# Culture medium metabolites of tamoxifen-treated mouse Pfa1 fibroblasts with versus without ferrostatin-1 at 72 hours

Tamoxifen deletes GPX4 in Pfa1 mouse embryonic fibroblasts, which die by ferroptosis. Ferrostatin-1 blocks the lipid peroxidation that drives this death, so cells treated with both keep growing. Supernatants from these rescued cultures were compared with those of cultures given tamoxifen alone, in which no cells remain by 72 hours.

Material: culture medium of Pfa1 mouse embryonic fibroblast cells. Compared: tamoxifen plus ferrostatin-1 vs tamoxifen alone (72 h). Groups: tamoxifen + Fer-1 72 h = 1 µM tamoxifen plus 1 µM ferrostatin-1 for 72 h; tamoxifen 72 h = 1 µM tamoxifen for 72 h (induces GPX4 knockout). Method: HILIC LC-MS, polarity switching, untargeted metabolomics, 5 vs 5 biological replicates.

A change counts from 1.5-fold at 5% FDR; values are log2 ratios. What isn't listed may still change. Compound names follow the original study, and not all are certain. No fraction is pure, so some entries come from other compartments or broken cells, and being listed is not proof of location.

Of 124 compounds tested, 6 were higher and 4 lower in “tamoxifen + Fer-1 72 h” than in “tamoxifen 72 h”.

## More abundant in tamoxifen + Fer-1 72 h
{"Molecule": "Glutathione", "Log2 fold change": "+1.1", "Consistent replicates": "5/5"}
{"Molecule": "GDP-glucose", "Log2 fold change": "+0.9", "Consistent replicates": "5/5"}
{"Molecule": "gamma-Glutamylglutamic acid", "Log2 fold change": "+0.9", "Consistent replicates": "5/5"}
{"Molecule": "Malic acid", "Log2 fold change": "+0.8", "Consistent replicates": "5/5"}
{"Molecule": "Citric acid", "Log2 fold change": "+0.7", "Consistent replicates": "5/5"}
{"Molecule": "Inositol", "Log2 fold change": "+0.6", "Consistent replicates": "5/5"}

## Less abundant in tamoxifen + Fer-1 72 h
{"Molecule": "Guanidoacetic acid", "Log2 fold change": -2.1, "Consistent replicates": "5/5"}
{"Molecule": "Erythritol", "Log2 fold change": -1.7, "Consistent replicates": "5/5"}
{"Molecule": "Inosine", "Log2 fold change": -1.0, "Consistent replicates": "5/5"}
{"Molecule": "Carnitine", "Log2 fold change": -0.8, "Consistent replicates": "5/5"}

Medium from rescued cultures is higher in glutathione, citric acid, malic acid and GDP-glucose, and lower in guanidoacetic acid, erythritol and inosine. The rescued medium resembles that of untreated cultures, so the differences largely reflect living versus dead cultures conditioning the medium.